## Fos-related antigen 2 (Fosl2), Mus musculus [P47930]

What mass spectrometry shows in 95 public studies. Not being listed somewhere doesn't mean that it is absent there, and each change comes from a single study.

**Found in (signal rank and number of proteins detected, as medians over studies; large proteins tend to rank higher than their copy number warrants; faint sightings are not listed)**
  natural killer cells; #1600 of 4600 (1 study)
  NIH-3T3 cells; #2000 of 5700 (3 studies, 1700 to 2600)
  small cell lung cancer cells; #2400 of 5700 (1 study)
  Pfa1 cells; #2000 of 4100 (1 study)
  pancreatic cancer cells; #2800 of 7100 (1 study)
  granulosa cells; #1900 of 3200 (1 study)
  hepatoma cells; #3200 of 8600 (1 study)
  lymph node T cells; #3000 of 7000 (1 study)
  kidney medullary cells; #2400 of 4200 (1 study)
  lung fibroblasts; #3100 of 7100 (1 study)
  Th2 cells; #3100 of 7200 (2 studies, 2100 to 4100)
  liver sinusoidal endothelial cells; #3000 of 6500 (1 study)
  lung adenocarcinoma cells; #2800 of 5500 (1 study)
  osteoclasts; #2300 of 3500 (1 study)
  CD8+ T cells; #3300 of 7100 (7 studies, 1400 to 4900)
  T cells; #3600 of 7400 (1 study)
  ML-1 cells; #3500 of 7000 (1 study)
  Th17 cells; #2900 of 4600 (2 studies, 2100 to 3600)
  iKras PDAC cells; #3100 of 5100 (1 study)
  CD4+ T cells; #3500 of 6600 (2 studies, 2600 to 4500)
  embryonic fibroblasts; #3600 of 6700 (11 studies, middle half 3200 to 3900)
  podocytes; #3900 of 7400 (1 study)
  tenocytes; #3700 of 6200 (1 study)
  fibroblasts; #4300 of 7900 (1 study)
  LM3 cells; #3700 of 5800 (1 study)
  cytotoxic T cells; #4000 of 6700 (4 studies, 2900 to 4300)
  LLC cells; #3700 of 5500 (1 study)
  colon epithelial cells; #3800 of 5800 (2 studies, 3000 to 4700)
  C2C12 cells; #4500 of 7200 (1 study)
  Hepa 1-6 cells; #4900 of 7800 (1 study)
  bone marrow-derived macrophages; #5300 of 7800 (1 study)
  cortical neurons; #5600 of 8600 (1 study)

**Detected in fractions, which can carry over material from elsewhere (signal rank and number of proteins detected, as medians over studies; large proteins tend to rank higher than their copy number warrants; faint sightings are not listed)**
  C2C12 cells, nucleus; #1100 of 5800 (1 study)

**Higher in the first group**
  Myc knockout vs control [splenic follicular B cells from mice, sorted and activated in culture with anti-IgM and IL-4 for 24 h]: 2-fold (n=3)
  Compound 27 Elovl1 inhibitor (5 days) vs vehicle [cytoplasmic fraction of bone marrow cells from INR leukemic mice co-cultured with bone marrow endothelial cells]: 2.1-fold (n=3)
  CD3/CD28 activation for 24 h vs non-stimulated, empty vector [primary CD4+ T cells from mice transduced with an empty vector]: 2.4-fold (n=4)
  CD3/CD28 activation for 48 h vs non-stimulated, empty vector [primary CD4+ T cells from mice transduced with an empty vector]: 2.9-fold (n=4)
  SGC-0946 vs DMSO [mouse CD8 T cells activated and expanded in culture for 8 days]: 4.1-fold (n=4)
  CD3/CD28 stimulation for 48 h vs not stimulated, Foxk1 knockout [CD8+ T cells from wild-type mice]: 2.6-fold (n=4)
  CRM12 C. rodentium-attached cells (6 dpi) vs uninfected [EpCAM+ colonic epithelial cells sorted from distal colon of C57BL/6 mice]: 1.3-fold (n=3)
  4.5 h anti-CD3 restimulation vs IL-2 only, wild type [in vitro activated cytotoxic T lymphocytes from mouse, maintained in IL-2]: 2.1-fold (n=4)
  anti-CD3 restimulation (4.5 h) vs IL-2 maintained unstimulated, both untreated [mouse cytotoxic T lymphocytes (CD8+ effector T cells) expanded in culture]: 2.1-fold (n=4)
  CYLD-deficient vs wild-type, day 3 of reprogramming [mouse embryonic fibroblasts and early iPSC colonies during reprogramming with Yamanaka factors]: 2.5-fold (n=3)
  2 mM glyoxal (8 h) vs untreated [SV40-immortalized mouse embryonic fibroblasts]: 1.5-fold (n=5)
  6-AN/Cys@ZIF-8 (24 h) vs untreated [mouse Hepa1-6 hepatoma cells]: 1.5-fold (n=4)
  LPS (24 h) vs untreated, in wild type cells [immortalized adult-derived mouse microglial (IMG) cells]: 2.5-fold (n=3)
  LPS (24 h) vs untreated, in Kdm5b knockout cells [immortalized adult-derived mouse microglial (IMG) cells]: 2.5-fold (n=3)
  LPS (12 h) vs untreated [immortalised bone marrow-derived macrophages (iBMDM) from mice, control sgRNA]: quantified only in WT LPS 12 h (n=4)
  extracellular Kdo2-lipid A (1 ng/mL, 24 h) vs untreated [immortalized bone-marrow-derived macrophages from mice]: 2.9-fold (n=3)
  Pam3CSK4 priming then transfected Kdo2-lipid A vs untreated [immortalized bone-marrow-derived macrophages from mice]: 3.5-fold (n=3)
  wild-type Citrobacter rodentium infection vs uninfected [intestinal epithelial cells isolated from the colon of mice]: 1.5-fold (n=2)
  anti-THSD7A IgG vs control IgG, in wild-type mice [isolated glomeruli of mice]: 2.1-fold (n=7)
  450 mOsm/l medium vs 350 mOsm/l control, both at 37 °C [quiescent primary lung fibroblasts from mice, grown to confluence in culture]: 1.5-fold (n=2)
  Neisseria OMVs (50 µg/mL, 24 h) vs PBS [mouse macrophages in culture]: 18-fold (n=3)
  IgE and IL-33 vs untreated [cultured primary mouse mast cells]: 1.6-fold (n=4)
  low arginine vs normal arginine medium, both with DMSO [mouse MBEC4 brain microvascular endothelial cells]: 2.3-fold (n=3)
  low arginine vs normal arginine medium, both with GCN2iB [mouse MBEC4 brain microvascular endothelial cells]: 2.8-fold (n=3)
  osmotic stress (sucrose 450 mosm/L, 24 h) vs control medium, both mock transfected [mouse embryonic fibroblast (MEF) cells]: 3.8-fold (n=5)
  osmotic stress (sucrose 450 mosm/L, 24 h) vs control medium, both Bpgm knockdown [mouse embryonic fibroblast (MEF) cells]: 4.2-fold (n=5)
  CpG vs mock [MutuDC dendritic cell line from mouse]: 7-fold (n=3)
  valinomycin vs vehicle [mouse NIH-3T3 fibroblasts]: quantified only in Valinomycin (n=3)
  cerulein-induced acute pancreatitis vs sham [pancreas of mice]: quantified only in AP (n=6)
  IFN-γ and LPS (24 h) vs untreated [mouse RAW264.7 macrophage cell line]: 18-fold (n=3, technical repeats)
  Psmb7 knockout vs ROSA control knockout, untreated [RAW264.7-Dox-Cas9 mouse macrophage cells with Cas9 induced by doxycycline]: 2-fold (n=3)
  imiquimod with vehicle gel vs vehicle gel only [back skin of adult mice]: 1.8-fold (n=6)
  IL-1β and IL-23 (psoriatic) vs IL-7 alone (homeostatic) [in vitro-expanded IL-17-producing γδ T cells from mouse lymph nodes]: 2.1-fold (n=12)

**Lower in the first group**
  midostaurin (100 nM, 24 h) vs untreated [subcellular fractions of mouse Ba/F3 cells expressing FLT3-ITD in the juxtamembrane domain]: 2.4-fold (n=3)
  Beng50 vs untreated, wild-type cells [cultured mouse cells with wild-type ZNG1]: 1.7-fold (n=4)
  cycloheximide vs none, during 4.5 h anti-CD3 restimulation, wild type [in vitro activated cytotoxic T lymphocytes from mouse, maintained in IL-2]: 2.4-fold (n=4)
  cycloheximide vs none, during 4.5 h anti-CD3 restimulation, Usp30 knockout [in vitro activated cytotoxic T lymphocytes from mouse, maintained in IL-2]: 2.3-fold (n=4)
  oxaliplatin (50 uM, 48 h) vs vehicle [cultured dorsal root ganglion explants of adult wild-type mice]: 2.1-fold (n=4)
  day 3 vs day 0 of reprogramming, wild-type [mouse embryonic fibroblasts and early iPSC colonies during reprogramming with Yamanaka factors]: 2.7-fold (n=3)
  day 3 vs day 0 of reprogramming, CYLD-deficient [mouse embryonic fibroblasts and early iPSC colonies during reprogramming with Yamanaka factors]: 1.9-fold (n=3)
  10 µM remdesivir vs infected DMSO control [mouse H2.35 liver epithelial cells]: 4.2-fold (n=3)
  differentiated enterocyte-like state (Wnt inhibition with IWP-2) vs crypt-like state (Wnt stimulation with CHIR99021) [mini-gut organoids grown from mouse Lgr5+ intestinal stem cells in Matrigel]: 1.9-fold (n=3)
  differentiated (Wnt inhibition, IWP-2) vs crypt-like (Wnt stimulation, CHIR99021) [mini-gut organoids grown in Matrigel from mouse Lgr5+ intestinal stem cells]: 1.9-fold (n=3)
  zileuton vs vehicle gel, both with imiquimod [back skin of adult mice]: 1.7-fold (n=6)
  cligosiban vs vehicle gel, both with imiquimod [back skin of adult mice]: 1.8-fold (n=6)
  anti-IL-17RA antibody vs vehicle gel, both with imiquimod [back skin of adult mice]: 1.8-fold (n=6)

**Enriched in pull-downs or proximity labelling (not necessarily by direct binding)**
  MECP2 BioID pull-down vs luciferase BioID control [BioID streptavidin pull-downs from cultured mouse cortical neurons]: 3.4-fold (n=3)
  MCM2-TurboID pull-down vs control [streptavidin pull-downs of biotinylated proteins from S-phase synchronized mouse NIH3T3 cells]: quantified only in MCM2 (n=2)
  POLE3-TurboID pull-down vs control [streptavidin pull-downs of biotinylated proteins from S-phase synchronized mouse NIH3T3 cells]: quantified only in POLE3 (n=2)
  POLE4-TurboID pull-down vs control [streptavidin pull-downs of biotinylated proteins from S-phase synchronized mouse NIH3T3 cells]: quantified only in POLE4 (n=2)
  double-stranded ISD vs single-stranded ISD DNA [nucleic acid affinity pull-downs from lysates of mouse RAW 264.7 macrophages]: 5.1-fold (n=4)

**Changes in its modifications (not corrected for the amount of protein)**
  S120 phosphorylation (P47930): chronic insulin vs untreated, both insulin-stimulated [mouse 3T3-L1 adipocytes differentiated in culture]: 5.1-fold higher (n=4)
  S120 phosphorylation (P47930): TNF vs untreated, both insulin-stimulated [mouse 3T3-L1 adipocytes differentiated in culture]: 5.6-fold higher (n=4)
  S120 phosphorylation (P47930): TNF vs untreated, both unstimulated [mouse 3T3-L1 adipocytes differentiated in culture]: 5.1-fold higher (n=4)
  S120 phosphorylation (P47930): JAK2 V617F vs wild-type JAK2, both untreated [mouse Ba/F3 pro-B cells expressing JAK2]: 2.3-fold lower (n=4)
  S120 phosphorylation (P47930): Ybx1 shRNA knockdown vs non-targeting shRNA [mouse Ba/F3 pro-B cells expressing JAK2 V617F]: 1.7-fold lower (n=4)
  S120 phosphorylation (P47930): quizartinib (24 h) vs untreated [mouse Ba/F3 cells expressing FLT3-ITD with the insertion in the juxtamembrane domain]: 2.7-fold lower (n=4)
  S120 phosphorylation (P47930): pilocarpine-induced status epilepticus vs mock treatment, both 24 h after, diazepam given to both [hippocampus of adult male C57BL/6N mice]: 3.1-fold higher (n=4)
  S120 phosphorylation (P47930): 32 °C vs 37 °C, both in 350 mOsm/l medium [quiescent primary lung fibroblasts from mice, grown to confluence in culture]: 1.7-fold lower (n=2)
  S120 phosphorylation (P47930): Fgfr2 lacking exon 18 fused to Bicc1 vs full-length Fgfr2 fused to Bicc1 [mouse NMuMG mammary epithelial cells stably expressing the indicated construct]: 1.8-fold lower (n=3)
  S19 phosphorylation (P47930): chronic insulin vs untreated, both insulin-stimulated [mouse 3T3-L1 adipocytes differentiated in culture]: 11-fold higher (n=4)
  S19 phosphorylation (P47930): dexamethasone vs untreated, both insulin-stimulated [mouse 3T3-L1 adipocytes differentiated in culture]: 4.4-fold higher (n=4)
  S19 phosphorylation (P47930): TNF vs untreated, both insulin-stimulated [mouse 3T3-L1 adipocytes differentiated in culture]: 9.1-fold higher (n=4)
  S19 phosphorylation (P47930): TNF vs untreated, both unstimulated [mouse 3T3-L1 adipocytes differentiated in culture]: 6.1-fold higher (n=4)
  S19 phosphorylation (P47930): JAK2 V617F vs wild-type JAK2, both untreated [mouse Ba/F3 pro-B cells expressing JAK2]: 2.5-fold lower (n=4)
  S19 phosphorylation (P47930): HBSS starvation (1 h) vs fed DMEM, in ULK1-re-expressing cells [ULK1/ULK2 double knockout mouse embryonic fibroblasts]: 1.7-fold lower (n=5)
  S19 phosphorylation (P47930): pilocarpine-induced status epilepticus vs mock treatment, both 4 h after, diazepam given to both [hippocampus of adult male C57BL/6N mice]: 3.8-fold higher (n=4)
  S19 phosphorylation (P47930): pilocarpine-induced status epilepticus vs mock treatment, both 24 h after, diazepam given to both [hippocampus of adult male C57BL/6N mice]: 2.6-fold higher (n=4)
  S200 phosphorylation (P47930): chronic insulin vs untreated, both insulin-stimulated [mouse 3T3-L1 adipocytes differentiated in culture]: 4.7-fold higher (n=4)
  S200 phosphorylation (P47930): dexamethasone vs untreated, both insulin-stimulated [mouse 3T3-L1 adipocytes differentiated in culture]: 1.8-fold higher (n=4)
  S200 phosphorylation (P47930): TNF vs untreated, both insulin-stimulated [mouse 3T3-L1 adipocytes differentiated in culture]: 3.6-fold higher (n=4)
  S200 phosphorylation (P47930): chronic insulin vs untreated, both unstimulated [mouse 3T3-L1 adipocytes differentiated in culture]: 2.6-fold higher (n=4); this study has 2 more such comparisons
  S200 phosphorylation (P47930): JAK2 V617F vs wild-type JAK2, both untreated [mouse Ba/F3 pro-B cells expressing JAK2]: 2.7-fold lower (n=4)
  S200 phosphorylation (P47930): quizartinib (24 h) vs untreated [mouse Ba/F3 cells expressing FLT3-ITD with the insertion in the juxtamembrane domain]: 1.7-fold lower (n=4)
  S200 phosphorylation (P47930): pilocarpine-induced status epilepticus vs mock treatment, both 4 h after, diazepam given to both [hippocampus of adult male C57BL/6N mice]: 1.8-fold higher (n=4)
  S200 phosphorylation (P47930): pilocarpine-induced status epilepticus vs mock treatment, both 24 h after, diazepam given to both [hippocampus of adult male C57BL/6N mice]: 2.3-fold higher (n=4)
  S200 phosphorylation (P47930): 450 mOsm/l medium vs 350 mOsm/l control, both at 37 °C [quiescent primary lung fibroblasts from mice, grown to confluence in culture]: 1.5-fold higher (n=2)
  S230 phosphorylation (P47930): quizartinib (24 h) vs untreated [mouse Ba/F3 cells expressing FLT3-ITD with the insertion in the juxtamembrane domain]: 2.1-fold lower (n=4)
  S230 phosphorylation (P47930): pilocarpine-induced status epilepticus vs mock treatment, both 24 h after, diazepam given to both [hippocampus of adult male C57BL/6N mice]: 2.1-fold higher (n=4)
  S320 phosphorylation (P47930): insulin stimulation vs no insulin, both untreated [3T3-L1 adipocytes differentiated in culture from fibroblasts]: quantified only in control insulin (n=4)
  S320 phosphorylation (P47930): pilocarpine-induced status epilepticus vs mock treatment, both 4 h after, diazepam given to both [hippocampus of adult male C57BL/6N mice]: 2.1-fold higher (n=4)
  Y26 phosphorylation (P47930): dexamethasone vs untreated, both unstimulated [mouse 3T3-L1 adipocytes differentiated in culture]: 4.9-fold higher (n=4)